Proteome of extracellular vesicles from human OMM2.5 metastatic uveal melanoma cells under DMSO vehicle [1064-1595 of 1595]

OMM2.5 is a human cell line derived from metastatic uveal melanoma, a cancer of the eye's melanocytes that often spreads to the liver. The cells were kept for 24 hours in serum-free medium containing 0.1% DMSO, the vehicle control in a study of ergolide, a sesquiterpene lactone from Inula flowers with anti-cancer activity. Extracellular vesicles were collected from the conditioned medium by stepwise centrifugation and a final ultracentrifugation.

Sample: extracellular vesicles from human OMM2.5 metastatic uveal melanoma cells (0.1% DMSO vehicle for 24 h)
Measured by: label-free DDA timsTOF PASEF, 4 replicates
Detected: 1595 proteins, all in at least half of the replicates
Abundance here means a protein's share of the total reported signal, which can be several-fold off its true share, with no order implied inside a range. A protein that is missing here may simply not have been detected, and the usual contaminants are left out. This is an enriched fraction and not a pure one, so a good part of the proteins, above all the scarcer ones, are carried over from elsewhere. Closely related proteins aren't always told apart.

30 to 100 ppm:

AAMP
ABCE1
ABCF1
ACAA2
ACSL1
ACTR1A
ADAR
ADK
ADPRS
ADSS2
AGPS
AIF1
AIFM1
AIMP1
AIMP2
AIP
AKR7A2
ALDH18A1
ALDH9A1
ANP32B
AP2B1
AP2S1
AP3B1
APOLD1
AQR
ARCN1
ARFGEF1
ARHGAP1
ARHGEF1
ARID1A
ARPC3
ASNS
ATG16L1
ATL3
ATP2A3
ATXN10
BET1
BPNT1
BTF3L4
CACYBP
CASP8
CBFB
CBR1
CD46
CDC37
CDC40
CEACAM1
CEP135
CHCHD3
CHORDC1
CIR1
CKB
CNDP2
COMT
COPS4
COPS6
CPSF3
CSE1L
CSK
CSNK2A2
CSTF3
CTBP1
CTNNB1
CTNND1
CYB5B
DBN1
DCAF7
DDT/DDTL
DDX19B/DDX19A
DDX23
DECR1
DFFA
DKC1
DLST
DNAJA4
DNAJB11
DNM2
DNPH1
DOCK10
DPM1
DTYMK
EIF1/EIF1B
EIF2AK2
EIF3B
EIF3G
EIF3J
EIF4A2
EIF4E
EIF4G1
EIF4G2
ELAVL1
EML2
ENOPH1
EPB41L3
ERAP1
ESYT2
FAF1
FARSA
FARSB
FNTA
FTSJ3
G3BP1
GALK1
GFM1
GIPC1
GLYR1
GNPDA1/GNPDA2
GPC6
GRK2/GRK3
GRPEL1
GSTK1
GTF2I
HARS1
HCFC1
HINT2
HK2
HNRNPDL
HNRNPH2
HPCAL1/HPCA/NCALD
HSD17B12
HSPA4L
HTRA2/HTRA3
IDH1
IDH2
IGF2BP2/IGF2BP3
IPO4
ITGA1
KARS1
KDM3B
KIF5B
KLC1
KRT18
KTN1
LAMTOR5
LETM1
LHFPL2
LIN7C
LMAN2
LTA4H
LYPLA1
LYZ
LZTFL1
MAPK14
MARCKS
MAT2B
MET
MGST3
MNDA
MOB1A/MOB1B
MRPL38
MRPL44
MRPS23
MSI2
MTHFD2
MTREX
MYBBP1A
MYDGF
MYOF
NAA10
NDUFA6
NDUFAF4
NDUFS1
NELFB
NOMO2/NOMO1/NOMO3
NOP56
NSUN2
NUDT5
NUP160
NUP205
NUP43
NXF1
OTUB1
PAK1IP1
PAPSS1
PDCD11
PDCD4
PFAS
PFDN2
PFN2
PGM1
PIK3CG
PIP5K1A
PLAT
PLBD2
PLIN3
PLPBP
PM20D2
PNP
POLA1
POLDIP2
POLR2H
POR
PPIF
PPP2R1A/PPP2R1B
PPP4R2
PPT1
PRDX4
PRG2
PRKAG1
PRNP
PRPF19
PRPF40A
PRPF6
PRPS1
PSMB10
PSMC6
PSMD7
PTK7
PTMS
PUS1
PXK
PYCR2
RACGAP1
RAP1GDS1
RB1
RBM10
RBM14
RBM7
RCN1
RNASET2
RNPEP
RPS6KA1
RRBP1
SACM1L
SART3
SCAF8
SDF2L1
SDHB
SEPTIN6
SEPTIN7
SERPINE2
SF3A2
SF3A3
SGCD
SGTA
SH3BGRL
SLC25A13
SLC2A14/SLC2A3
SMC1A
SMC3
SMC4
SNAP23
SNRPA1
SNRPD2
SNX3
SQOR
SRM
SRP54
SRP68
SRPRA
SRSF4
SSR4
SSRP1
STAT1
STK24
STRAP
STRN4
STXBP1
SYNE2
TBL1XR1/TBL1X
THOC6
TIMM13
TM9SF2
TOP2A
TPM4/TPM2
TRAP1
TSN
TUBA4A
TUBB3
TUBB6
TXN2
TXNDC5
UBA2
UBE2K
UBLCP1
UGGT1
UGP2
UQCRC2
USO1
USP39
USP7
UTP4
VARS1
VCL
VDAC3
VPS26A
VPS29
VRK1
XPNPEP1
ZDHHC5
ZFR
ZNF460
ZNG1A/ZNG1B/ZNG1E/…

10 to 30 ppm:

ACY1
ADPGK
AFG3L2
AGFG1
AHSA1
ANKFY1
AP2A2/AP2A1
APMAP
ARF5
ARHGAP4
ARHGAP45
ASMTL
ATOX1
ATRX
BAIAP2
BAZ1A
BAZ1B
BCAS2
BCLAF1
BDH1
BOP1
BYSL
CAMK2G
CAPN2
CAPNS1
CARS1
CASP3
CCAR1
CCAR2
CCDC47
CCN2
CD99L2
CDV3
CEMIP2
CES1
CKAP4
CLNS1A
CNOT1
CNPY2
CNPY3
COL1A1
COPG2
COX17
CPNE1
CPOX
CREBBP
CUL1
CYCS
CYFIP2/CYFIP1
CYSTM1
DARS2
DBNL
DCK
DCPS
DDX24
DDX42
DEFA3/DEFA1
DIABLO
DNAJC13
DNMT1
DNTTIP2
DOCK8
DPP3
DUSP12
DYNC1LI2
EEA1
EEF1E1
ENO2
EPS15
EXOSC4
FAH
FANCI
FEN1
G3BP2
GCN1
GOLGA7B
GYS1
H1-10
HK1
HMOX2
HUWE1
ICAM3
IFI16
IRF8
ISOC1
KCNAB2
KPNA2
KPNA3
LIG1
LYAR
MAPK1
MARS1
MBP
MDC1
MDN1
ME2
MEPCE
MGST2
MOB3A
MRE11
MRPS28
MSH6
MYO10
MYO18A
NAA15
NAE1
NAMPT
NDUFAF3
NIT2
NUDCD1
NUP107
NUP155
NUP50
NUP54
OGFR
OLA1
OXCT1
PAF1
PAFAH1B3
PARVG
PCK2
PFDN6
PIK3AP1
PLEC
PMPCA
PNN
PNPT1
POLR2B
PPIE
PPM1G
PPP1R8
PPP6R3
PPWD1
PRKCB
PRMT5
PRPS2
PRTN3
PSMB9
PTER
PUM3
PWP2
RANBP2/RGPD1/RGPD2/…
RANGAP1
RBM12
RCN2
RCOR1/RCOR3
RECQL
RFC4
RFC5
RRAGA/RRAGB
RRP9
S100A6
SAMM50
SART1
SCFD1
SEC22B
SEC31A
SERPINB8
SF3B5
SH3KBP1
SLC27A2
SLC7A1
SMC2
SMCHD1
SNRPA
SNX27
SNX5
SPTLC1
SRPX
SRSF2
SSBP1
ST3GAL6
STT3A
SUCLG1
SUGT1
SYK
TACO1
TAOK3
TBC1D15
TBL3
TECR
THOP1
THRAP3
TNPO3
TRIM25
TRMT10C
TSFM
TUBGCP3
UBE2L3/UBE2L5
UFL1
USP9X/USP9Y
UTP18
VPS36
WDFY1
WDR12
WDR3
WDR36
XPO4
ZMPSTE24

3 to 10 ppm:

ACADVL
AVL9
CDKN2AIP
CFL2
COX5A
DDX6
FUBP3
GRHPR
HDAC2
HMGCL
HMGN5
KIAA0930
MAK16
MGRN1
MRC2
MTDH
NCLN
NDUFA4
NSFL1C
OAT
PLD1
POF1B
PTPRC
PUS7
ROR1
SAMHD1
SERPINB1
SERPINB6
SKIC2
SMARCD2
STRN
STT3B
THOC1
THOC5
TOR1A
TOR1AIP1

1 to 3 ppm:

F13A1
IQGAP2
MPO
PTK2B